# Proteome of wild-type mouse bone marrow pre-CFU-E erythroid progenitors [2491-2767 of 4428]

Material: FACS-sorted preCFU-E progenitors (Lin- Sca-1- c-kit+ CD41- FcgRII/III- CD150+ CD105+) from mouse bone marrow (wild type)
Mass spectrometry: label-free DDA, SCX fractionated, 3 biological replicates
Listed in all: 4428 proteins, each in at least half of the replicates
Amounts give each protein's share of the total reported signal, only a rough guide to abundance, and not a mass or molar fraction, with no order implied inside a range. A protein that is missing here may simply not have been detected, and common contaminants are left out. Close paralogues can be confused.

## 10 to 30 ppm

| symbol | accession |
| --- | --- |
| Abcd3 | P55096 |
| Acaca | Q5SWU9 |
| Acp1 | Q9D358 |
| Acp6 | Q8BP40 |
| Acsl4 | Q9QUJ7 |
| Actn1 | Q7TPR4 |
| Akap1 | O08715 |
| Amdhd2 | Q8JZV7 |
| Anapc7 | Q9WVM3 |
| Ankmy2 | Q3TPE9 |
| Anln | Q8K298 |
| Arhgap18 | Q8K0Q5 |
| Arl2 | Q9D0J4 |
| Arl3 | Q9WUL7 |
| Armt1 | A6H630 |
| Atp2b4 | Q6Q477 |
| Atxn3 | Q9CVD2 |
| Atxn7l3b | Q3UD01 |
| Aurkb | O70126 |
| Aven | Q9D9K3 |
| Bcl7a | Q9CXE2 |
| Bola1 | Q9D8S9 |
| Brcc3 | P46737 |
| Casp7 | P97864 |
| Cbr4 | Q91VT4 |
| Ccdc12 | Q8R344 |
| Ccdc124 | Q9D8X2 |
| Ccnh | Q61458 |
| Cdc123 | Q8CII2 |
| Cdk13 | Q69ZA1 |
| Cdk4 | P30285 |
| Cdk9 | Q99J95 |
| Cetn3 | O35648 |
| Chlsn | Q9CXL3 |
| Chmp1a | Q921W0 |
| Cirbp | P60824 |
| Cnot10 | Q8BH15 |
| Cnot9 | Q9JKY0 |
| Cnpy3 | Q9DAU1 |
| Coasy | Q9DBL7 |
| Col1a1 | P11087 |
| Colgalt1 | Q8K297 |
| Cops7a | Q9CZ04 |
| Crk | Q64010 |
| Cryzl1 | Q921W4 |
| Ctdspl2 | Q8BG15 |
| Ctu2 | Q3U308 |
| Cyb5r3 | Q9DCN2 |
| Dapp1 | Q9QXT1 |
| Dcaf7 | P61963 |
| Dcp1a | Q91YD3 |
| Dctd | Q8K2D6 |
| Dctn5 | Q9QZB9 |
| Dctpp1 | Q9QY93 |
| Dcxr | Q91X52 |
| Ddx10 | Q80Y44 |
| Ddx50 | Q99MJ9 |
| Dgcr8 | Q9EQM6 |
| Dhodh | O35435 |
| Dhx16 | G3X8X0 |
| Diablo | Q9JIQ3 |
| Dnajc3 | Q91YW3 |
| Dnajc6 | Q80TZ3 |
| Drg2 | Q9QXB9 |
| Dync1li2 | Q6PDL0 |
| Dynlt1 | P51807 |
| Ecd | Q9CS74 |
| Eipr1 | Q8K0G5 |
| Eng | Q63961 |
| Ercc6l | Q8BHK9 |
| Eri1 | Q7TMF2 |
| Etv6 | P97360 |
| Exoc4 | O35382 |
| Fam50a/Fam50b | Q9WV03 |
| Fam76b | Q80XP8 |
| Fcf1 | Q9CTH6 |
| Fkbp15 | Q6P9Q6 |
| Flot2 | Q60634 |
| Fnbp4 | Q6ZQ03 |
| Fpgs | P48760 |
| Fyb1 | O35601 |
| Galk2 | Q68FH4 |
| Gatd1 | Q8BFQ8 |
| Gbe1 | Q9D6Y9 |
| Gcdh | Q60759 |
| Ggh | Q9Z0L8 |
| Gid8 | Q9D7M1 |
| Gins2 | Q9D600 |
| Gmds | Q8K0C9 |
| Gmpr2 | Q99L27 |
| Gnai3 | Q9DC51 |
| Gnb4 | P29387 |
| Gne | Q91WG8 |
| Gnpda1 | O88958 |
| Gns | Q8BFR4 |
| Golga2 | Q921M4 |
| Golga5 | Q9QYE6 |
| Golm1 | Q91XA2 |
| Golph3 | Q9CRA5 |
| Gpatch4 | Q3TFK5 |
| Gpatch8 | A2A6A1 |
| Grn | P28798 |
| Hars2 | Q99KK9 |
| Haus4 | Q8BFT2 |
| Hccs | P53702 |
| Hdhd2 | Q3UGR5 |
| Hectd3 | Q3U487 |
| Hint2 | Q9D0S9 |
| Hpcal1 | P62748 |
| Hscb | Q8K3A0 |
| Ints1 | Q6P4S8 |
| Ints5 | Q9D937 |
| Iscu | Q9D7P6 |
| Itga6 | Q61739 |
| Iws1 | Q8C1D8 |
| Jak1 | P52332 |
| Kif22 | Q3V300 |
| Kifc1 | Q9QWT9 |
| Klc1 | O88447 |
| Kri1 | Q8VDQ9 |
| Kti12 | Q9D1R2 |
| Kyat3 | Q71RI9 |
| Lamp1 | P11438 |
| Ldb1 | P70662 |
| Leo1 | Q5XJE5 |
| Map2k3 | O09110 |
| Map2k4 | P47809 |
| Map4k1 | P70218 |
| Mapk3 | Q63844 |
| Marcks | P26645 |
| Marcksl1 | P28667 |
| Mbd2 | Q9Z2E1 |
| Mccc2 | Q3ULD5 |
| Mdp1 | Q9D967 |
| Med4 | Q9CQA5 |
| Mettl3 | Q8C3P7 |
| Micos13 | Q8R404 |
| Mkln1 | O89050 |
| Morf4l2 | Q9R0Q4 |
| Mrpl10 | Q3TBW2 |
| Mrpl14 | Q9D1I6 |
| Mrpl27 | Q99N92 |
| Mrpl37 | Q921S7 |
| Mrps31 | Q61733 |
| Mtif2 | Q91YJ5 |
| Mtx2 | O88441 |
| Naga | Q9QWR8 |
| Nat2 | P50295 |
| Ncaph2 | Q8BSP2 |
| Ncbp3 | Q8BZR9 |
| Ncln | Q8VCM8 |
| Ndrg3 | Q9QYF9 |
| Ndufaf2 | Q59J78 |
| Ndufb5 | Q9CQH3 |
| Ndufb6 | Q3UIU2 |
| Nelfcd | Q922L6 |
| Nfkb1 | P25799 |
| Nfyc | P70353 |
| Nif3l1 | Q9EQ80 |
| Nipsnap1 | O55125 |
| Nipsnap2 | O55126 |
| Nit1 | Q8VDK1 |
| Nop53 | Q8BK35 |
| Nsa2 | Q9CR47 |
| Nt5c3b | Q3UFY7 |
| Nup188 | Q6ZQH8 |
| Nup85 | Q8R480 |
| Parp9 | Q8CAS9 |
| Pc | Q05920 |
| Pdhx | Q8BKZ9 |
| Pfkp | Q9WUA3 |
| Pgm3 | Q9CYR6 |
| Phactr4 | Q501J7 |
| Phax | Q9JJT9 |
| Phip | Q8VDD9 |
| Pi4ka | E9Q3L2 |
| Plbd2 | Q3TCN2 |
| Plgrkt | Q9D3P8 |
| Pmf1 | Q9CPV5 |
| Pno1 | Q9CPS7 |
| Ppm1b | P36993 |
| Ppp3r1 | Q63810 |
| Ppt1 | O88531 |
| Prodh | Q9WU79 |
| Prrc2b | Q7TPM1 |
| Psmg2 | Q9EST4 |
| Ptpn12 | P35831 |
| Pts | Q9R1Z7 |
| Pum2 | Q80U58 |
| Pus7l | Q8CE46 |
| Q3TQI7 | Q3TQI7 |
| Rab3gap1 | Q80UJ7 |
| Rab8b | P61028 |
| Rabggta | Q9JHK4 |
| Rabif | Q91X96 |
| Ranbp10 | Q6VN19 |
| Rftn1 | Q6A0D4 |
| Rheb | Q921J2 |
| Riok2 | Q9CQS5 |
| Ripk1 | Q60855 |
| Rpf1 | Q7TND5 |
| Rsrc1 | Q9DBU6 |
| Runx1 | Q03347 |
| Rwdd1 | Q9CQK7 |
| Sbf1 | Q6ZPE2 |
| Scyl2 | Q8CFE4 |
| Sdf2l1 | Q9ESP1 |
| Sec16a | E9QAT4 |
| Serpinb9 | O08797 |
| Setd3 | Q91WC0 |
| Setdb1 | O88974 |
| Sh3bp1 | P55194 |
| Skic2 | Q6NZR5 |
| Slc1a5 | P51912 |
| Slc25a10 | Q9QZD8 |
| Slc25a20 | Q9Z2Z6 |
| Smarcd1 | Q61466 |
| Smg6 | P61406 |
| Snx12 | O70493 |
| Snx9 | Q91VH2 |
| Spag9 | Q58A65 |
| Spout1 | Q3UHX9 |
| Sptlc2 | P97363 |
| Srbd1 | Q497V5 |
| Ssna1 | Q9JJ94 |
| Stk10 | O55098 |
| Stx2 | Q00262 |
| Supv3l1 | Q80YD1 |
| Suv39h1 | O54864 |
| Syne3 | Q4FZC9 |
| Taf15 | Q8BQ46 |
| Tbc1d5 | Q80XQ2 |
| Tbcb | Q9D1E6 |
| Tbce | Q8CIV8 |
| Tecr | Q9CY27 |
| Tex10 | Q3URQ0 |
| Tex30 | Q3TUU5 |
| Tm9sf3 | Q9ET30 |
| Tmem209 | Q8BRG8 |
| Tmem43 | Q9DBS1 |
| Tnpo2 | Q99LG2 |
| Tns3 | Q5SSZ5 |
| Toe1 | Q9D2E2 |
| Tprkb | Q8QZZ7 |
| Tpx2 | A2APB8 |
| Tradd | Q3U0V2 |
| Trmt10c | Q3UFY8 |
| Tsen34 | Q8BMZ5 |
| Ttc4 | Q8R3H9 |
| Tut1 | Q8R3F9 |
| Twf1 | Q91YR1 |
| Txn2 | P97493 |
| Txndc12 | Q9CQU0 |
| Txnrd2 | Q9JLT4 |
| Ubfd1 | Q78JW9 |
| Ubl4a | P21126 |
| Ubp1 | Q811S7 |
| Ufd1 | P70362 |
| Uqcc2 | Q9CQY6 |
| Uqcr10 | Q8R1I1 |
| Utp25 | Q8BTT6 |
| Vapb | Q9QY76 |
| Vma22 | Q8VE99 |
| Vps26b | Q8C0E2 |
| Vps33b | P59016 |
| Vwa8 | Q8CC88 |
| Wdfy4 | E9Q2M9 |
| Wdr33 | Q8K4P0 |
| Wdr55 | Q9CX97 |
| Wdr70 | Q3TWF6 |
| Xrn1 | P97789 |
| Yars2 | Q8BYL4 |
| Znf326 | O88291 |
| Znf598 | Q80YR4 |
| Znf800 | Q0VEE6 |
| Znf830 | Q8R1N0 |
| Znhit6 | Q3UFB2 |